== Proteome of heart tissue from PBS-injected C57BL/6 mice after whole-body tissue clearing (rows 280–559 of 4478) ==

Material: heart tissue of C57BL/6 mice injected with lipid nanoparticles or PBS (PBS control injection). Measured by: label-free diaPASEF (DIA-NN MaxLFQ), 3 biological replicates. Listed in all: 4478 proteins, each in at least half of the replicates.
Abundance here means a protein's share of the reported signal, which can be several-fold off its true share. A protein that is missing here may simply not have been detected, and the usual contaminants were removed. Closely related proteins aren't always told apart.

rank	gene	abundance (ppm)
280	Hibch	530
281	Nudt7	530
282	Glud1	530
283	Acaa1a	530
284	Myh11	530
285	Mtnd1	530
286	Esd	530
287	Hspa8	520
288	H2ac1	520
289	Ndufaf4	520
290	Calm1/Calm2/Calm3	520
291	Ech1	510
292	Agl	510
293	Got1	500
294	Col15a1	500
295	Pccb	500
296	Stip1	500
297	Prdx6	500
298	Smyd1	490
299	Fga	490
300	Hint1	490
301	Gsto1	490
302	Lmnb1	480
303	Vwa8	480
304	Tmod1	480
305	Sorbs1	480
306	Dlst	470
307	Fabp3	470
308	Lrp4	470
309	Pcbp1	470
310	C1qbp	460
311	Ak2	460
312	Myl6	460
313	Rps9	460
314	Afg3l2	450
315	Pxmp4	450
316	Rhoc/Rhoa	450
317	Aifm1	450
318	Cd36	440
319	Flna	430
320	Pdhb	430
321	Anxa2	430
322	Fn1	430
323	Cbr4	430
324	Txlnb	430
325	Tagln2	430
326	Rack1	430
327	Lum	430
328	Ywhab	430
329	Mpz	430
330	Hsd17b8	420
331	Gpd1	420
332	Phyhip	420
333	Pdk2	420
334	Cct3	420
335	Myl1	420
336	Ube2n	410
337	Dync1h1	410
338	Arf5	410
339	Iars2	410
340	Acat1	410
341	Hsd17b4	410
342	Eci2	410
343	Tuba8	410
344	Ugp2	410
345	Ndufa11	400
346	Pdhx	400
347	Hspa5	400
348	Ndufc2	390
349	Tpm2	390
350	Mtfp1	390
351	Clic4	380
352	Casq2	380
353	Mt-Cyb	380
354	Myh14	380
355	Cat	380
356	Psmb6	380
357	Hsp90aa1	380
358	Frem1	380
359	Kif5b	380
360	Prdx4	380
361	Ppa2	380
362	Fabp1	370
363	Cct4	370
364	Ndufb7	370
365	Gmpr	370
366	Aldh5a1	370
367	Ptpn11	370
368	Lsm8	370
369	Shroom4	370
370	Vps26a	370
371	Myl4	370
372	Auh	360
373	Myl12b	360
374	Pgm1	360
375	Htra2	360
376	Tgm2	360
377	Psmb4	350
378	Myh7	350
379	Hp1bp3	350
380	P4hb	350
381	Rtn4ip1	350
382	Sema6d	350
383	Atp1a1	350
384	Atp1b1	350
385	Wdr1	350
386	Ctnna1	350
387	Coq8a	350
388	Akr1b7	350
389	Serpinh1	350
390	Pafah1b2	350
391	Slmap	350
392	Hibadh	350
393	Ndufs5	340
394	Msn	340
395	Psmb2	340
396	Atp5pf	340
397	Acox1	340
398	Gstm5	340
399	Dnm1l	340
400	Timm44	340
401	Uqcrh	330
402	Rps3	330
403	Lama5	330
404	Isoc1	330
405	Hmgcs2	330
406	Atad1	330
407	Rps15a	330
408	Adipoq	320
409	Tagln	320
410	Mfn1	320
411	Obscn	320
412	Tecr	320
413	Pgm5	320
414	Tcp1	320
415	Adss1	320
416	Eno1	320
417	Cav1	320
418	Psma7	320
419	Psmd7	310
420	Lrrc14	310
421	S100a1	310
422	Gpx4	310
423	Gnb1/Gnb2	310
424	Hsdl2	310
425	Oxnad1	310
426	Gatd3	310
427	Sgca	310
428	Wasl	310
429	Bri3bp	310
430	Rap1a	300
431	Bcam	300
432	Ppp1ca/Ppp1cb/Ppp1cc	300
433	Acad11	300
434	Apool	300
435	Adh1	300
436	Gna13	300
437	Cavin4	300
438	Rabggta	300
439	Nebl	300
440	Hspb8	300
441	Eif4a2/Eif4a1	300
442	Arf4	300
443	Hnrnpa2b1	290
444	Gbe1	290
445	Bphl	290
446	Ncl	290
447	Fahd2a	290
448	Stoml2	290
449	Hspb2	290
450	Nefl	290
451	Psmd2	290
452	H2az1/H2az2	290
453	Sirt5	290
454	Klhl41	290
455	Dctn2	280
456	Psmb1	280
457	Cand2	280
458	Pgd	280
459	Rps10	280
460	Atad3a	280
461	Sspn	280
462	Ociad1	280
463	Bckdhb	280
464	Ap2m1	280
465	Idh3b	280
466	Taf6l	280
467	Calr	270
468	Gfm1	270
469	Dysf	270
470	Bag2	270
471	Adsl	270
472	Gstk1	270
473	Bckdk	270
474	Fermt2	270
475	Actbl2	270
476	Gsn	270
477	Sugt1	270
478	Coq10a	270
479	Copb2	260
480	Nampt	260
481	Psmc1	260
482	Rpl27a	260
483	Sod1	260
484	Ctnna3	260
485	Ddx3x	260
486	Acot9	260
487	Ccdc141	260
488	Bgn	260
489	Akr7a2	260
490	Ndufa7	260
491	Pdia3	260
492	Rps25	250
493	Myh4	250
494	Pdlim1	250
495	Amy2a5	250
496	Tkt	250
497	Slc16a1	250
498	Myo9b	250
499	Ndrg2	250
500	Lama4	250
501	Dpysl2	250
502	Tcap	250
503	Glul	250
504	Tmem11	250
505	Ube2m	250
506	Vcp	240
507	Mlycd	240
508	Atp1a2	240
509	Bzw2	240
510	Pmpcb	240
511	Tmem65	240
512	Ablim1	240
513	Gdi2	240
514	Pcbp2	240
515	Cct2	240
516	Ahcy	240
517	Bckdha	240
518	Selenbp1/Selenbp2	240
519	Ehd1	240
520	Prxl2b	240
521	Dnaja2	240
522	Csnk2b	240
523	H2-L	240
524	Mthfd1	240
525	Cbr1	230
526	Hnrnpd	230
527	Jph2	230
528	Tln2	230
529	Nid2	230
530	Gpd2	230
531	Vps35	230
532	Slirp	230
533	Lypla1	230
534	Acsf2	230
535	Myo18a	230
536	Dpt	230
537	Clpx	230
538	Dnaja3	230
539	Cisd1	230
540	Maip1	230
541	Lmnb2	230
542	Acad9	220
543	Cox20	220
544	Rab10	220
545	Aldh1b1	220
546	Hmgb2	220
547	Hnrnpk	220
548	Anp32a	220
549	Grhpr	220
550	Pafah1b1	220
551	Ppp1cb	220
552	Myl9	220
553	Npepps	220
554	Ryr3/Ryr2	220
555	Fech	220
556	Idh1	220
557	Ptges2	210
558	Arpc4	210
559	Eif5a	210